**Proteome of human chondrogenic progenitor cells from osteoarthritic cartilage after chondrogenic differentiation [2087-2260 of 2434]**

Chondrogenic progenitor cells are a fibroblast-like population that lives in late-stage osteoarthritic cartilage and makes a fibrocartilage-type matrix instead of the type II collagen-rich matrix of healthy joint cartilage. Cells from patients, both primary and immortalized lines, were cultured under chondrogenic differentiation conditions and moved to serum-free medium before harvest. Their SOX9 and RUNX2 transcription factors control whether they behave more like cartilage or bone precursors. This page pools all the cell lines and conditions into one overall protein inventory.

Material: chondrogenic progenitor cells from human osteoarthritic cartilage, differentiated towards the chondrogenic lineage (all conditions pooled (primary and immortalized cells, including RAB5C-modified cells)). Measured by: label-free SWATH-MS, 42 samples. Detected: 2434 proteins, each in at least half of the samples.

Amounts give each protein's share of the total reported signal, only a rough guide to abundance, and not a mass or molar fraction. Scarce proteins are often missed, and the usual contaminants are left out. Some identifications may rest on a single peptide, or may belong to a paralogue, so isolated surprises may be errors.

{"rank": 2087, "gene": "TPP2", "accession": "Q5VZU9", "name": "Tripeptidyl-peptidase 2", "amount (ppm)": 16}
{"rank": 2088, "gene": "KCNMA1", "accession": "A0A0A0MRC3", "name": "Calcium-activated potassium channel subunit alpha-1", "amount (ppm)": 16}
{"rank": 2089, "gene": "INTS11", "accession": "C9IYS7", "name": "Cleavage and polyadenylation specific factor 3-like, isoform CRA_i (Integrator complex subunit 11)", "amount (ppm)": 16}
{"rank": 2090, "gene": "ARMCX3", "accession": "Q9UH62", "name": "Armadillo repeat-containing X-linked protein 3", "amount (ppm)": 16}
{"rank": 2091, "gene": "TTC39B", "accession": "Q5VTQ0", "name": "Tetratricopeptide repeat protein 39B", "amount (ppm)": 16}
{"rank": 2092, "gene": "KPNA4", "accession": "O00629", "name": "Importin subunit alpha-3", "amount (ppm)": 16}
{"rank": 2093, "gene": "GAR1", "accession": "Q9NY12", "name": "H/ACA ribonucleoprotein complex subunit 1", "amount (ppm)": 16}
{"rank": 2094, "gene": "GRK2", "accession": "P25098", "name": "Beta-adrenergic receptor kinase 1", "amount (ppm)": 16}
{"rank": 2095, "gene": "NUB1", "accession": "H3BM74", "name": "NEDD8 ultimate buster 1", "amount (ppm)": 16}
{"rank": 2096, "gene": "GRB2", "accession": "P62993", "name": "Growth factor receptor-bound protein 2", "amount (ppm)": 16}
{"rank": 2097, "gene": "DNASE2", "accession": "O00115", "name": "Deoxyribonuclease-2-alpha", "amount (ppm)": 16}
{"rank": 2098, "gene": "SLC17A5", "accession": "Q9NRA2", "name": "Sialin", "amount (ppm)": 16}
{"rank": 2099, "gene": "KIF2A", "accession": "O00139", "name": "Kinesin-like protein KIF2A", "amount (ppm)": 16}
{"rank": 2100, "gene": "MRPL41", "accession": "Q8IXM3", "name": "Large ribosomal subunit protein mL41", "amount (ppm)": 16}
{"rank": 2101, "gene": "IFI44", "accession": "Q8TCB0", "name": "Interferon-induced protein 44", "amount (ppm)": 16}
{"rank": 2102, "gene": "P3H3", "accession": "Q8IVL6", "name": "Prolyl 3-hydroxylase 3", "amount (ppm)": 16}
{"rank": 2103, "gene": "NIPSNAP1", "accession": "Q9BPW8", "name": "Protein NipSnap homolog 1", "amount (ppm)": 16}
{"rank": 2104, "gene": "CIAPIN1", "accession": "H3BV90", "name": "Fe-S cluster assembly protein DRE2", "amount (ppm)": 16}
{"rank": 2105, "gene": "TBC1D10A", "accession": "F8WDN6", "name": "TBC1 domain family member 10A", "amount (ppm)": 16}
{"rank": 2106, "gene": "CYP1B1", "accession": "Q16678", "name": "Cytochrome P450 1B1", "amount (ppm)": 16}
{"rank": 2107, "gene": "ERLIN1", "accession": "O75477", "name": "Erlin-1", "amount (ppm)": 16}
{"rank": 2108, "gene": "PSPH", "accession": "C9JBI3", "name": "Phosphoserine phosphatase", "amount (ppm)": 16}
{"rank": 2109, "gene": "WASHC4", "accession": "A0A087X256", "name": "WASH complex subunit 4", "amount (ppm)": 16}
{"rank": 2110, "gene": "GALE", "accession": "Q14376", "name": "UDP-glucose 4-epimerase", "amount (ppm)": 15}
{"rank": 2111, "gene": "ARMC8", "accession": "B7Z637", "name": "Armadillo repeat-containing protein 8", "amount (ppm)": 15}
{"rank": 2112, "gene": "VPS41", "accession": "P49754", "name": "Vacuolar protein sorting-associated protein 41 homolog", "amount (ppm)": 15}
{"rank": 2113, "gene": "RRP12", "accession": "Q5JTH9", "name": "RRP12-like protein", "amount (ppm)": 15}
{"rank": 2114, "gene": "RAB29", "accession": "O14966", "name": "Ras-related protein Rab-7L1", "amount (ppm)": 15}
{"rank": 2115, "gene": "PURB", "accession": "Q96QR8", "name": "Transcriptional regulator protein Pur-beta", "amount (ppm)": 15}
{"rank": 2116, "gene": "TSPAN4", "accession": "J3KQ42", "name": "Tetraspanin", "amount (ppm)": 15}
{"rank": 2117, "gene": "DPP9", "accession": "Q86TI2", "name": "Dipeptidyl peptidase 9", "amount (ppm)": 15}
{"rank": 2118, "gene": "EMP3", "accession": "M0R122", "name": "Epithelial membrane protein 3", "amount (ppm)": 15}
{"rank": 2119, "gene": "NFIC", "accession": "A0A286YEX4", "name": "Nuclear factor 1", "amount (ppm)": 15}
{"rank": 2120, "gene": "CSTF3", "accession": "Q12996", "name": "Cleavage stimulation factor subunit 3", "amount (ppm)": 15}
{"rank": 2121, "gene": "VPS53", "accession": "Q5VIR6", "name": "Vacuolar protein sorting-associated protein 53 homolog", "amount (ppm)": 15}
{"rank": 2122, "gene": "FTO", "accession": "Q9C0B1", "name": "Alpha-ketoglutarate-dependent dioxygenase FTO", "amount (ppm)": 15}
{"rank": 2123, "gene": "MBNL1", "accession": "H7C4T5", "name": "Muscleblind-like protein 1", "amount (ppm)": 15}
{"rank": 2124, "gene": "RANBP6", "accession": "O60518", "name": "Ran-binding protein 6", "amount (ppm)": 15}
{"rank": 2125, "gene": "TCERG1", "accession": "O14776", "name": "Transcription elongation regulator 1", "amount (ppm)": 15}
{"rank": 2126, "gene": "WFS1", "accession": "O76024", "name": "Wolframin", "amount (ppm)": 15}
{"rank": 2127, "gene": "FDXR", "accession": "A0A0A0MSZ4", "name": "NADPH:adrenodoxin oxidoreductase, mitochondrial (EC 1.18.1.6)", "amount (ppm)": 15}
{"rank": 2128, "gene": "IPO4", "accession": "H0YN14", "name": "Importin-4", "amount (ppm)": 15}
{"rank": 2129, "gene": "PANX1", "accession": "Q96RD7", "name": "Pannexin-1", "amount (ppm)": 15}
{"rank": 2130, "gene": "GPSM1", "accession": "A0A0A0MSK4", "name": "G-protein-signaling modulator 1", "amount (ppm)": 15}
{"rank": 2131, "gene": "SCRIB", "accession": "A0A0G2JMS7", "name": "Protein scribble homolog", "amount (ppm)": 15}
{"rank": 2132, "gene": "PSD3", "accession": "E5RJ29", "name": "PH and SEC7 domain-containing protein 3", "amount (ppm)": 15}
{"rank": 2133, "gene": "NUP37", "accession": "Q8NFH4", "name": "Nucleoporin Nup37", "amount (ppm)": 15}
{"rank": 2134, "gene": "SCAMP2", "accession": "O15127", "name": "Secretory carrier-associated membrane protein 2", "amount (ppm)": 14}
{"rank": 2135, "gene": "CHID1", "accession": "Q9BWS9", "name": "Chitinase domain-containing protein 1", "amount (ppm)": 14}
{"rank": 2136, "gene": "VAMP7", "accession": "P51809", "name": "Vesicle-associated membrane protein 7", "amount (ppm)": 14}
{"rank": 2137, "gene": "FAHD1", "accession": "Q6P587", "name": "Oxaloacetate tautomerase FAHD1, mitochondrial", "amount (ppm)": 14}
{"rank": 2138, "gene": "PLIN4", "accession": "A0A0J9YXN7", "name": "Perilipin-4", "amount (ppm)": 14}
{"rank": 2139, "gene": "LSM6", "accession": "P62312", "name": "U6 snRNA-associated Sm-like protein LSm6", "amount (ppm)": 14}
{"rank": 2140, "gene": "MARK2", "accession": "E9PC69", "name": "Non-specific serine/threonine protein kinase (EC 2.7.11.1)", "amount (ppm)": 14}
{"rank": 2141, "gene": "PES1", "accession": "B5MCF9", "name": "Pescadillo homolog", "amount (ppm)": 14}
{"rank": 2142, "gene": "NOP2", "accession": "P46087", "name": "28S rRNA (cytosine(4447)-C(5))-methyltransferase", "amount (ppm)": 14}
{"rank": 2143, "gene": "SMAD3", "accession": "P84022", "name": "Mothers against decapentaplegic homolog 3", "amount (ppm)": 14}
{"rank": 2144, "gene": "DENND10", "accession": "Q8TCE6", "name": "DENN domain-containing protein 10", "amount (ppm)": 14}
{"rank": 2145, "gene": "CMPK2", "accession": "Q5EBM0", "name": "UMP-CMP kinase 2, mitochondrial", "amount (ppm)": 14}
{"rank": 2146, "gene": "CD38", "accession": "P28907", "name": "ADP-ribosyl cyclase/cyclic ADP-ribose hydrolase 1", "amount (ppm)": 14}
{"rank": 2147, "gene": "NMD3", "accession": "C9JA08", "name": "60S ribosomal export protein NMD3", "amount (ppm)": 14}
{"rank": 2148, "gene": "MYO18A", "accession": "A0A0D9SFK2", "name": "Unconventional myosin-XVIIIa", "amount (ppm)": 14}
{"rank": 2149, "gene": "EHBP1", "accession": "Q8NDI1", "name": "EH domain-binding protein 1", "amount (ppm)": 14}
{"rank": 2150, "gene": "NDUFA8", "accession": "P51970", "name": "NADH dehydrogenase [ubiquinone] 1 alpha subcomplex subunit 8", "amount (ppm)": 14}
{"rank": 2151, "gene": "ZW10", "accession": "O43264", "name": "Centromere/kinetochore protein zw10 homolog", "amount (ppm)": 13}
{"rank": 2152, "gene": "RPS29", "accession": "A0A087WTT6", "name": "40S ribosomal protein S29", "amount (ppm)": 13}
{"rank": 2153, "gene": "FNDC3B", "accession": "Q53EP0", "name": "Fibronectin type III domain-containing protein 3B", "amount (ppm)": 13}
{"rank": 2154, "gene": "CYGB", "accession": "K7EMC7", "name": "Cytoglobin", "amount (ppm)": 13}
{"rank": 2155, "gene": "TIPRL", "accession": "O75663", "name": "TIP41-like protein", "amount (ppm)": 13}
{"rank": 2156, "gene": "NR3C1", "accession": "P04150", "name": "Glucocorticoid receptor", "amount (ppm)": 13}
{"rank": 2157, "gene": "WDR26", "accession": "Q9H7D7", "name": "WD repeat-containing protein 26", "amount (ppm)": 13}
{"rank": 2158, "gene": "PHLDB1", "accession": "Q86UU1", "name": "Pleckstrin homology-like domain family B member 1", "amount (ppm)": 13}
{"rank": 2159, "gene": "RIPOR1", "accession": "A0A0A0MTL6", "name": "Rho family-interacting cell polarization regulator 1", "amount (ppm)": 13}
{"rank": 2160, "gene": "NARS", "accession": "K7ENF0", "name": "Asparagine--tRNA ligase, cytoplasmic", "amount (ppm)": 13}
{"rank": 2161, "gene": "MTPAP", "accession": "Q9NVV4", "name": "Poly(A) RNA polymerase, mitochondrial", "amount (ppm)": 13}
{"rank": 2162, "gene": "AK5", "accession": "Q9Y6K8", "name": "Adenylate kinase isoenzyme 5", "amount (ppm)": 13}
{"rank": 2163, "gene": "TBC1D2", "accession": "Q9BYX2", "name": "TBC1 domain family member 2A", "amount (ppm)": 13}
{"rank": 2164, "gene": "HDAC1", "accession": "Q13547", "name": "Histone deacetylase 1", "amount (ppm)": 13}
{"rank": 2165, "gene": "RETREG2", "accession": "Q8NC44", "name": "Reticulophagy regulator 2", "amount (ppm)": 13}
{"rank": 2166, "gene": "ERC1", "accession": "G8JLD3", "name": "ELKS/Rab6-interacting/CAST family member 1", "amount (ppm)": 13}
{"rank": 2167, "gene": "PKN1", "accession": "Q16512", "name": "Serine/threonine-protein kinase N1", "amount (ppm)": 13}
{"rank": 2168, "gene": "MFN1", "accession": "Q8IWA4", "name": "Mitofusin-1", "amount (ppm)": 13}
{"rank": 2169, "gene": "BCAT2", "accession": "O15382", "name": "Branched-chain-amino-acid aminotransferase, mitochondrial", "amount (ppm)": 13}
{"rank": 2170, "gene": "CLPTM1", "accession": "O96005", "name": "Putative lipid scramblase CLPTM1", "amount (ppm)": 13}
{"rank": 2171, "gene": "TMEM263", "accession": "Q8WUH6", "name": "Transmembrane protein 263", "amount (ppm)": 13}
{"rank": 2172, "gene": "STAT5A", "accession": "K7EK35", "name": "Signal transducer and activator of transcription", "amount (ppm)": 13}
{"rank": 2173, "gene": "RBM4", "accession": "Q9BWF3", "name": "RNA-binding protein 4", "amount (ppm)": 13}
{"rank": 2174, "gene": "TBC1D5", "accession": "C9J3F6", "name": "TBC1 domain family member 5", "amount (ppm)": 12}
{"rank": 2175, "gene": "RNASEL", "accession": "Q05823", "name": "2-5A-dependent ribonuclease", "amount (ppm)": 12}
{"rank": 2176, "gene": "THSD8", "accession": "A0A1W2PP97", "name": "Thrombospondin type-1 domain-containing protein 8", "amount (ppm)": 12}
{"rank": 2177, "gene": "GNA13", "accession": "Q14344", "name": "Guanine nucleotide-binding protein subunit alpha-13", "amount (ppm)": 12}
{"rank": 2178, "gene": "EIF3J", "accession": "O75822", "name": "Eukaryotic translation initiation factor 3 subunit J", "amount (ppm)": 12}
{"rank": 2179, "gene": "EIF4G3", "accession": "A0A0U1RQK7", "name": "Eukaryotic translation initiation factor 4 gamma 3", "amount (ppm)": 12}
{"rank": 2180, "gene": "ILVBL", "accession": "A1L0T0", "name": "2-hydroxyacyl-CoA lyase 2", "amount (ppm)": 12}
{"rank": 2181, "gene": "ASCC2", "accession": "B1AH59", "name": "Activating signal cointegrator 1 complex subunit 2", "amount (ppm)": 12}
{"rank": 2182, "gene": "PSMG3", "accession": "Q9BT73", "name": "Proteasome assembly chaperone 3", "amount (ppm)": 12}
{"rank": 2183, "gene": "RAB3GAP1", "accession": "Q15042", "name": "Rab3 GTPase-activating protein catalytic subunit", "amount (ppm)": 12}
{"rank": 2184, "gene": "CXorf38", "accession": "Q8TB03", "name": "Uncharacterized protein CXorf38", "amount (ppm)": 12}
{"rank": 2185, "gene": "CCN1", "accession": "O00622", "name": "CCN family member 1", "amount (ppm)": 12}
{"rank": 2186, "gene": "SKIC2", "accession": "Q15477", "name": "Superkiller complex protein 2", "amount (ppm)": 12}
{"rank": 2187, "gene": "ABCC4", "accession": "O15439", "name": "ATP-binding cassette sub-family C member 4", "amount (ppm)": 12}
{"rank": 2188, "gene": "TBC1D24", "accession": "H3BNU1", "name": "TBC1 domain family member 24", "amount (ppm)": 12}
{"rank": 2189, "gene": "DNAAF5", "accession": "Q86Y56", "name": "Dynein axonemal assembly factor 5", "amount (ppm)": 12}
{"rank": 2190, "gene": "PPFIA1", "accession": "H0YEF9", "name": "Liprin-alpha-1", "amount (ppm)": 12}
{"rank": 2191, "gene": "SSU72", "accession": "Q9NP77", "name": "RNA polymerase II subunit A C-terminal domain phosphatase SSU72", "amount (ppm)": 12}
{"rank": 2192, "gene": "OGA", "accession": "O60502", "name": "Protein O-GlcNAcase", "amount (ppm)": 12}
{"rank": 2193, "gene": "HERC5", "accession": "Q9UII4", "name": "E3 ISG15--protein ligase HERC5", "amount (ppm)": 12}
{"rank": 2194, "gene": "HNRNPLL", "accession": "D6W592", "name": "Heterogeneous nuclear ribonucleoprotein L-like (Heterogeneous nuclear ribonucleoprotein L-like, isoform CRA_d)", "amount (ppm)": 12}
{"rank": 2195, "gene": "BCAP29", "accession": "Q9UHQ4", "name": "B-cell receptor-associated protein 29", "amount (ppm)": 12}
{"rank": 2196, "gene": "GSK3B", "accession": "P49841", "name": "Glycogen synthase kinase-3 beta", "amount (ppm)": 12}
{"rank": 2197, "gene": "CC2D1B", "accession": "H7C1U3", "name": "Coiled-coil and C2 domain-containing protein 1B", "amount (ppm)": 12}
{"rank": 2198, "gene": "ELOVL1", "accession": "Q9BW60", "name": "Very long chain fatty acid elongase 1", "amount (ppm)": 12}
{"rank": 2199, "gene": "TMEM230", "accession": "Q96A57", "name": "Transmembrane protein 230", "amount (ppm)": 12}
{"rank": 2200, "gene": "TNS2", "accession": "F8VV64", "name": "Tensin-2", "amount (ppm)": 12}
{"rank": 2201, "gene": "PPP6R1", "accession": "Q9UPN7", "name": "Serine/threonine-protein phosphatase 6 regulatory subunit 1", "amount (ppm)": 12}
{"rank": 2202, "gene": "MAN2B1", "accession": "O00754", "name": "Lysosomal alpha-mannosidase", "amount (ppm)": 12}
{"rank": 2203, "gene": "SEC61B", "accession": "P60468", "name": "Protein transport protein Sec61 subunit beta", "amount (ppm)": 12}
{"rank": 2204, "gene": "TMEM120A", "accession": "A0A087X266", "name": "Transmembrane protein 120A (Transmembrane protein induced by tumor necrosis factor alpha, isoform CRA_g)", "amount (ppm)": 12}
{"rank": 2205, "gene": "GHDC", "accession": "Q8N2G8", "name": "GH3 domain-containing protein", "amount (ppm)": 12}
{"rank": 2206, "gene": "PI4KA", "accession": "P42356", "name": "Phosphatidylinositol 4-kinase alpha", "amount (ppm)": 12}
{"rank": 2207, "gene": "MBOAT2", "accession": "Q6ZWT7", "name": "Membrane-bound glycerophospholipid O-acyltransferase 2", "amount (ppm)": 12}
{"rank": 2208, "gene": "TST", "accession": "Q16762", "name": "Thiosulfate sulfurtransferase", "amount (ppm)": 12}
{"rank": 2209, "gene": "USP47", "accession": "Q96K76", "name": "Ubiquitin carboxyl-terminal hydrolase 47", "amount (ppm)": 12}
{"rank": 2210, "gene": "AASDHPPT", "accession": "Q9NRN7", "name": "L-aminoadipate-semialdehyde dehydrogenase-phosphopantetheinyl transferase", "amount (ppm)": 11}
{"rank": 2211, "gene": "TBC1D17", "accession": "Q9HA65", "name": "TBC1 domain family member 17", "amount (ppm)": 11}
{"rank": 2212, "gene": "PDHX", "accession": "O00330", "name": "Pyruvate dehydrogenase protein X component, mitochondrial", "amount (ppm)": 11}
{"rank": 2213, "gene": "LNPK", "accession": "Q9C0E8", "name": "Endoplasmic reticulum junction formation protein lunapark", "amount (ppm)": 11}
{"rank": 2214, "gene": "ABHD14A-ACY1", "accession": "A0A1B0GW23", "name": "ABHD14A-ACY1 readthrough", "amount (ppm)": 11}
{"rank": 2215, "gene": "ARHGAP18", "accession": "Q8N392", "name": "Rho GTPase-activating protein 18", "amount (ppm)": 11}
{"rank": 2216, "gene": "GOLGB1", "accession": "Q14789", "name": "Golgin subfamily B member 1", "amount (ppm)": 11}
{"rank": 2217, "gene": "TOP1", "accession": "P11387", "name": "DNA topoisomerase 1", "amount (ppm)": 11}
{"rank": 2218, "gene": "OSBPL10", "accession": "Q9BXB5", "name": "Oxysterol-binding protein-related protein 10", "amount (ppm)": 11}
{"rank": 2219, "gene": "TRMT1", "accession": "Q9NXH9", "name": "tRNA (guanine(26)-N(2))-dimethyltransferase", "amount (ppm)": 11}
{"rank": 2220, "gene": "VAPB", "accession": "O95292", "name": "Vesicle-associated membrane protein-associated protein B/C", "amount (ppm)": 11}
{"rank": 2221, "gene": "TOM1L2", "accession": "Q6ZVM7", "name": "TOM1-like protein 2", "amount (ppm)": 11}
{"rank": 2222, "gene": "LRRC14", "accession": "E9PP40", "name": "Leucine-rich repeat-containing protein 14", "amount (ppm)": 11}
{"rank": 2223, "gene": "FRYL", "accession": "O94915", "name": "Protein furry homolog-like", "amount (ppm)": 11}
{"rank": 2224, "gene": "EI24", "accession": "O14681", "name": "Etoposide-induced protein 2.4 homolog", "amount (ppm)": 11}
{"rank": 2225, "gene": "PHLDA1", "accession": "Q8WV24", "name": "Pleckstrin homology-like domain family A member 1", "amount (ppm)": 11}
{"rank": 2226, "gene": "SWAP70", "accession": "Q9UH65", "name": "Switch-associated protein 70", "amount (ppm)": 11}
{"rank": 2227, "gene": "PTEN", "accession": "P60484", "name": "Phosphatidylinositol 3,4,5-trisphosphate 3-phosphatase and dual-specificity protein phosphatase PTEN", "amount (ppm)": 11}
{"rank": 2228, "gene": "USP41", "accession": "H7BXK0", "name": "Putative ubiquitin carboxyl-terminal hydrolase 41", "amount (ppm)": 11}
{"rank": 2229, "gene": "VPS26C", "accession": "A8MTY9", "name": "Vacuolar protein sorting-associated protein 26C", "amount (ppm)": 11}
{"rank": 2230, "gene": "TXNDC9", "accession": "O14530", "name": "Thioredoxin domain-containing protein 9", "amount (ppm)": 11}
{"rank": 2231, "gene": "CHM", "accession": "P24386", "name": "Rab proteins geranylgeranyltransferase component A 1", "amount (ppm)": 11}
{"rank": 2232, "gene": "RDH14", "accession": "Q9HBH5", "name": "Retinol dehydrogenase 14", "amount (ppm)": 11}
{"rank": 2233, "gene": "ABCB10", "accession": "Q9NRK6", "name": "ATP-binding cassette sub-family B member 10, mitochondrial", "amount (ppm)": 11}
{"rank": 2234, "gene": "PCYT2", "accession": "Q99447", "name": "Ethanolamine-phosphate cytidylyltransferase", "amount (ppm)": 11}
{"rank": 2235, "gene": "TRIP11", "accession": "Q15643", "name": "Thyroid receptor-interacting protein 11", "amount (ppm)": 11}
{"rank": 2236, "gene": "SLIRP", "accession": "H0YJ40", "name": "SRA stem-loop-interacting RNA-binding protein, mitochondrial", "amount (ppm)": 11}
{"rank": 2237, "gene": "SEC24A", "accession": "O95486", "name": "Protein transport protein Sec24A", "amount (ppm)": 11}
{"rank": 2238, "gene": "BBS2", "accession": "H3BRL0", "name": "Bardet-Biedl syndrome 2 protein homolog", "amount (ppm)": 11}
{"rank": 2239, "gene": "TRMT5", "accession": "Q32P41", "name": "tRNA (guanine(37)-N(1))-methyltransferase", "amount (ppm)": 11}
{"rank": 2240, "gene": "MRPL38", "accession": "Q96DV4", "name": "Large ribosomal subunit protein mL38", "amount (ppm)": 11}
{"rank": 2241, "gene": "SUGT1", "accession": "Q9Y2Z0", "name": "Protein SGT1 homolog", "amount (ppm)": 11}
{"rank": 2242, "gene": "CDC27", "accession": "P30260", "name": "Cell division cycle protein 27 homolog", "amount (ppm)": 10}
{"rank": 2243, "gene": "NAA10", "accession": "P41227", "name": "N-alpha-acetyltransferase 10", "amount (ppm)": 10}
{"rank": 2244, "gene": "PCNP", "accession": "Q8WW12", "name": "PEST proteolytic signal-containing nuclear protein", "amount (ppm)": 10}
{"rank": 2245, "gene": "ADIRF", "accession": "Q5TBU2", "name": "Adipogenesis regulatory factor", "amount (ppm)": 10}
{"rank": 2246, "gene": "GNAQ", "accession": "P50148", "name": "Guanine nucleotide-binding protein G(q) subunit alpha", "amount (ppm)": 10}
{"rank": 2247, "gene": "CNTNAP1", "accession": "P78357", "name": "Contactin-associated protein 1", "amount (ppm)": 10}
{"rank": 2248, "gene": "CMAS", "accession": "Q8NFW8", "name": "N-acylneuraminate cytidylyltransferase", "amount (ppm)": 10}
{"rank": 2249, "gene": "CLIP2", "accession": "Q9UDT6", "name": "CAP-Gly domain-containing linker protein 2", "amount (ppm)": 10}
{"rank": 2250, "gene": "SYNE1", "accession": "A0A0C4DG40", "name": "Nesprin-1", "amount (ppm)": 10}
{"rank": 2251, "gene": "CCDC58", "accession": "H7C525", "name": "Coiled-coil domain-containing protein 58", "amount (ppm)": 9.9}
{"rank": 2252, "gene": "NOC2L", "accession": "Q9Y3T9", "name": "Nucleolar complex protein 2 homolog", "amount (ppm)": 9.9}
{"rank": 2253, "gene": "POLR2B", "accession": "C9J2Y9", "name": "DNA-directed RNA polymerase subunit beta (EC 2.7.7.6)", "amount (ppm)": 9.9}
{"rank": 2254, "gene": "USP12", "accession": "O75317", "name": "Ubiquitin carboxyl-terminal hydrolase 12", "amount (ppm)": 9.9}
{"rank": 2255, "gene": "HIKESHI", "accession": "A0A087WYW7", "name": "Protein Hikeshi", "amount (ppm)": 9.8}
{"rank": 2256, "gene": "ITM2B", "accession": "Q9Y287", "name": "Integral membrane protein 2B", "amount (ppm)": 9.8}
{"rank": 2257, "gene": "EXOSC10", "accession": "Q01780", "name": "Exosome complex component 10", "amount (ppm)": 9.7}
{"rank": 2258, "gene": "MFSD1", "accession": "Q9H3U5", "name": "Lysosomal dipeptide transporter MFSD1", "amount (ppm)": 9.7}
{"rank": 2259, "gene": "GNPAT", "accession": "O15228", "name": "Dihydroxyacetone phosphate acyltransferase", "amount (ppm)": 9.7}
{"rank": 2260, "gene": "ATG16L1", "accession": "E7EVC7", "name": "Autophagy-related protein 16-1", "amount (ppm)": 9.7}